Homo sapiens PINK1 (Serine/threonine-protein kinase PINK1, mitochondrial)

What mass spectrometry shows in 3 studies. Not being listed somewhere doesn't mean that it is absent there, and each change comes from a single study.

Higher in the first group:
• doxycycline-induced SPG7 E409Q vs uninduced (DMSO), in human HEK cells with inducible His-tagged SPG7: 3.3x (n=5)
• MG132 (from 2 h after infection) vs no MG132, in vaccinia virus infection at 12 h, in human HFFF-TERT fibroblasts: 3.2x (n=3)
• 8 uM Bortezomib (4 h) vs untreated, proliferative cells, in human IMR90 lung fibroblasts: 5x (n=4)
• 8 uM Bortezomib (4 h) vs untreated, senescent cells, in human IMR90 lung fibroblasts: 6x (n=4)